Title: NFIA – Nuclear factor 1, Sus scrofa [A0A287BDI5]

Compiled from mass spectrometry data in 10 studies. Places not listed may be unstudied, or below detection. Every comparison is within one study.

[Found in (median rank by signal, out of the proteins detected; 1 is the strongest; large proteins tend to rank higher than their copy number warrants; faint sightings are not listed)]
• pituitary gland	#1500 of 6400 (1 study)
• pancreatic ductal organoids	#2500 of 8300 (1 study)
• pancreas	#2400 of 6500 (2 studies, 2100 to 2700)
• anterior pituitary cells	#2800 of 6400 (1 study)
• longissimus dorsi muscle	#2800 of 5100 (1 study)
• right ventricle	#3000 of 5000 (1 study)
• left ventricle	#3000 of 5000 (1 study)
• right atrium	#3100 of 5200 (1 study)
• left atrium	#3300 of 5200 (1 study)
• cerebral cortex	#3200 of 4600 (1 study)
• lung	#3700 of 6100 (1 study)

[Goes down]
• 240 days vs 60 days of age — backfat of Ningxiang barrow pigs — 1.4x (n=3)
• 6 months vs 0 months old, small-body Lijiang pigs — longissimus dorsi muscle of small-body Lijiang pigs — 1.8x (n=3)